## Small extracellular vesicle proteins in cerebrospinal fluid versus blood plasma of children with medulloblastoma

The vesicles from the two fluids differ in size and were collected from different chromatography fractions, so the preparations may carry different co-isolated soluble proteins.

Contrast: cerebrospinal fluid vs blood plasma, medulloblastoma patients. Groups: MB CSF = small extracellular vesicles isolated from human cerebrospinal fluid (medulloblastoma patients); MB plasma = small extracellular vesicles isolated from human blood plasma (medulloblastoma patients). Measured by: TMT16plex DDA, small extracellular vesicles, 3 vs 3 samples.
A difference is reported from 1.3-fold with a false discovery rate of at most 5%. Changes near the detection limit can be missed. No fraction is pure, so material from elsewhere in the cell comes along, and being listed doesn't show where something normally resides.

Of 211 proteins compared, 45 were higher and 48 lower in “MB CSF” than in “MB plasma”.

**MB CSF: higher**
  Trans-Golgi network integral membrane protein 2 (TGOLN2) [O43493]  80×, 3/3 agree, q=0.001
  Transthyretin (TTR) [A0A087WT59]  35×, 3/3 agree, q=0.002
  Neural cell adhesion molecule L1-like protein (CHL1) [O00533]  24×, 3/3 agree, q=0.001
  Opioid-binding protein/cell adhesion molecule (OPCML) [Q14982]  20×, 3/3 agree, q=0.002
  Neural cell adhesion molecule 1 (NCAM1) [A0A087WWD4]  19×, 3/3 agree, q=0.0002
  Albumin (ALB) [P02768]  13×, 3/3 agree, q=0.0002
  Prostaglandin-H2 D-isomerase (PTGDS) [P41222]  12×, 3/3 agree, q=0.002
  EGF-containing fibulin-like extracellular matrix protein 1 (EFEMP1) [A0A0U1RQV3]  12×, 3/3 agree, q=0.0008
  Limbic system-associated membrane protein (LSAMP) [F5H5G1]  12×, 3/3 agree, q=0.0008
  SPARC-like protein 1 (SPARCL1) [Q14515]  9.6×, 3/3 agree, q=0.0003
  Tyrosine-protein phosphatase non-receptor type substrate 1 (SIRPA) [P78324]  9.1×, 3/3 agree, q=0.0002
  Neuronal cell adhesion molecule (NRCAM) [A0A087X2B3]  8.9×, 3/3 agree, q=0.01
  Beta-Ala-His dipeptidase (CNDP1) [J3KRP0]  7.4×, 3/3 agree, q=0.0002
  Contactin-1 (CNTN1) [Q12860]  7×, 3/3 agree, q=0.0002
  Protein kinase C-binding protein NELL2 (NELL2) [F8VVB6]  6.8×, 3/3 agree, q=0.005
  Dickkopf-related protein 3 (DKK3) [E9PKW6]  6.4×, 3/3 agree, q=0.005
  Neurexin-3-beta (NRXN3) [A0A0A0MR89]  5.3×, 3/3 agree, q=0.002
  Calreticulin (CALR) [K7EJB9]  4.9×, 3/3 agree, q=0.0009
  Brain acid soluble protein 1 (BASP1) [P80723]  4.7×, 3/3 agree, q=0.002
  Afamin (AFM) [P43652]  4×, 3/3 agree, q=0.0009
  Vascular cell adhesion protein 1 (VCAM1) [P19320]  4×, 3/3 agree, q=0.006
  Collagen alpha-1(V) chain (COL5A1) [P20908]  3.7×, 3/3 agree, q=0.002
  Collagen alpha-1(IX) chain (COL9A1) [P20849]  3.7×, 3/3 agree, q=0.0007
  Alpha-1-antichymotrypsin (SERPINA3) [P01011]  3.1×, 3/3 agree, q=0.002
  Receptor-type tyrosine-protein phosphatase zeta (PTPRZ1) [P23471]  3.1×, 3/3 agree, q=0.004
  Complement C2 (B4E1Z4)  3×, 3/3 agree, q=0.008
  Fibulin-1 (FBLN1) [P23142]  2.9×, 3/3 agree, q=0.003
  Nidogen-2 (NID2) [A0A087WZP6]  2.5×, 3/3 agree, q=0.005
  Ceruloplasmin (CP) [E9PFZ2]  2.4×, 3/3 agree, q=0.005
  Thyroxine-binding globulin (SERPINA7) [P05543]  2.3×, 3/3 agree, q=0.004
  Ephrin type-A receptor 2 (EPHA2) [P29317]  2.1×, 3/3 agree, q=0.03
  Alpha-actinin-4 (ACTN4) [O43707]  2.1×, 3/3 agree, q=0.02
  Collagen alpha-2(I) chain (COL1A2) [A0A087WTA8]  2×, 3/3 agree, q=0.005
  Annexin A6 (ANXA6) [P08133]  2×, 3/3 agree, q=0.04
  Collagen alpha-1(VII) chain (COL7A1) [Q02388]  2×, 3/3 agree, q=0.007
  Alpha-1B-glycoprotein (A1BG) [M0R009]  1.9×, 3/3 agree, q=0.02
  T-complex protein 1 subunit alpha (TCP1) [E7EQR6]  1.9×, 3/3 agree, q=0.01
  Thrombospondin-2 (THBS2) [P35442]  1.9×, 3/3 agree, q=0.02
  4F2 cell-surface antigen heavy chain (SLC3A2) [F5GZS6]  1.9×, 3/3 agree, q=0.02
  Ras-related protein Rab-11A (RAB11A) [H3BMH2]  1.9×, 3/3 agree, q=0.03
  Integrin alpha-3 (ITGA3) [P26006]  1.8×, 3/3 agree, q=0.02
  T-complex protein 1 subunit eta (CCT7) [F8WAM2]  1.8×, 3/3 agree, q=0.03
  Filamin-A (FLNA) [P21333]  1.7×, 3/3 agree, q=0.03
  Alpha-enolase (ENO1) [P06733]  1.5×, 3/3 agree, q=0.03
  Versican core protein (VCAN) [P13611]  1.4×, 3/3 agree, q=0.04

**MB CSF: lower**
  Fibrinogen gamma chain (FGG) [C9JU00]  16×, 3/3 agree, q=0.0002
  Complement C1q subcomponent subunit C (C1QC) [P02747]  13×, 3/3 agree, q=0.0002
  C4b-binding protein beta chain (C4BPB) [P20851]  12×, 3/3 agree, q=0.0003
  Apolipoprotein L1 (APOL1) [O14791]  11×, 3/3 agree, q=0.0001
  Apolipoprotein B-100 (APOB) [A0A087WTM7]  10×, 3/3 agree, q=0.0002
  Ficolin-3 (FCN3) [O75636]  9.2×, 3/3 agree, q=0.002
  Alpha-2-macroglobulin (A2M) [P01023]  8.8×, 3/3 agree, q=0.0003
  Ficolin-2 (FCN2) [Q15485]  8.4×, 3/3 agree, q=0.0005
  Properdin (CFP) [P27918]  8.3×, 3/3 agree, q=0.0005
  Ig mu chain C region (IGHM) [A0A087WYJ9]  8.2×, 3/3 agree, q=0.0004
  Haptoglobin-related protein (HPR) [P00739]  7.1×, 3/3 agree, q=0.0007
  Polymeric immunoglobulin receptor (PIGR) [P01833]  6.3×, 3/3 agree, q=0.0002
  Coagulation factor XIII A chain (F13A1) [P00488]  6.3×, 3/3 agree, q=0.002
  Serum paraoxonase/arylesterase 1 (PON1) [P27169]  6.1×, 3/3 agree, q=0.0009
  Proteoglycan 4 (PRG4) [A0A0U1RR20]  5.9×, 3/3 agree, q=0.0003
  CD5 antigen-like (CD5L) [O43866]  5.5×, 3/3 agree, q=0.002
  Protein SAA2-SAA4 (SAA2-SAA4) [A0A096LPE2]  5×, 3/3 agree, q=0.002
  Complement C1r subcomponent (C1R) [B4DPQ0]  4.6×, 3/3 agree, q=0.001
  Serum amyloid P-component (APCS) [P02743]  4.5×, 3/3 agree, q=0.0007
  Inter-alpha-trypsin inhibitor heavy chain H2 (ITIH2) [P19823]  4.4×, 3/3 agree, q=0.0005
  Immunoglobulin lambda variable 2-23 (IGLV2-23) [P01705]  4.4×, 3/3 agree, q=0.004
  Apolipoprotein(a) (LPA) [P08519]  4.1×, 3/3 agree, q=0.002
  Mannan-binding lectin serine protease 1 (MASP1) [P48740]  4×, 3/3 agree, q=0.002
  Carboxypeptidase N subunit 2 (CPN2) [P22792]  3.9×, 3/3 agree, q=0.0005
  Immunoglobulin heavy constant alpha 1 (IGHA1) [P01876]  3.6×, 3/3 agree, q=0.02
  Thrombospondin-4 (THBS4) [E7ES19]  3.4×, 3/3 agree, q=0.002
  Fibronectin (FN1) [P02751]  3.3×, 3/3 agree, q=0.005
  Complement C1q subcomponent subunit A (C1QA) [P02745]  3.3×, 3/3 agree, q=0.001
  Complement factor H (CFH) [P08603]  3×, 3/3 agree, q=0.007
  Immunoglobulin lambda-like polypeptide 5 (IGLL5) [A0A0B4J231]  2.9×, 3/3 agree, q=0.04
  Immunoglobulin lambda constant 3 (IGLC3) [P0DOY3]  2.8×, 3/3 agree, q=0.04
  Transforming growth factor-beta-induced protein ig-h3 (TGFBI) [Q15582]  2.6×, 3/3 agree, q=0.001
  Immunoglobulin kappa variable 1-5 (IGKV1-5) [P01602]  2.3×, 3/3 agree, q=0.04
  Inter-alpha-trypsin inhibitor heavy chain H3 (ITIH3) [A0A087WW43]  2.3×, 3/3 agree, q=0.004
  Transferrin receptor protein 1 (TFRC) [P02786]  2.3×, 3/3 agree, q=0.03
  Fermitin family homolog 3 (FERMT3) [Q86UX7]  2.2×, 3/3 agree, q=0.005
  T-complex protein 1 subunit delta (CCT4) [P50991]  2.1×, 3/3 agree, q=0.03
  Elongation factor 2 (EEF2) [P13639]  2.1×, 3/3 agree, q=0.01
  EH domain-containing protein 3 (EHD3) [A0A0C4DH83]  2.1×, 3/3 agree, q=0.03
  Complement C5 (C5) [P01031]  2.1×, 3/3 agree, q=0.002
  Collectin-10 (COLEC10) [Q9Y6Z7]  2×, 3/3 agree, q=0.01
  Plasma kallikrein (KLKB1) [H0YAC1]  1.9×, 3/3 agree, q=0.03
  Angiopoietin-related protein 3 (ANGPTL3) [Q9Y5C1]  1.9×, 3/3 agree, q=0.01
  Plasma protease C1 inhibitor (SERPING1) [E9PGN7]  1.8×, 3/3 agree, q=0.04
  Pentraxin-related protein PTX3 (PTX3) [P26022]  1.8×, 3/3 agree, q=0.03
  Attractin (ATRN) [O75882]  1.6×, 3/3 agree, q=0.05
  Integrin beta-1 (ITGB1) [P05556]  1.6×, 3/3 agree, q=0.04
  Laminin subunit beta-1 (LAMB1) [G3XAI2]  1.4×, 3/3 agree, q=0.04

The cerebrospinal fluid side is marked by neural adhesion molecules (CHL1, OPCML, NCAM1, LSAMP, NRCAM, contactin-1), prostaglandin D synthase and transthyretin. The plasma side carries fibrinogen, apolipoproteins, ficolins, properdin and classical complement components. Albumin is higher in the cerebrospinal fluid preparation, but plasma normally holds far more albumin than cerebrospinal fluid, so this probably reflects co-isolation and processing rather than the albumin content of the fluids.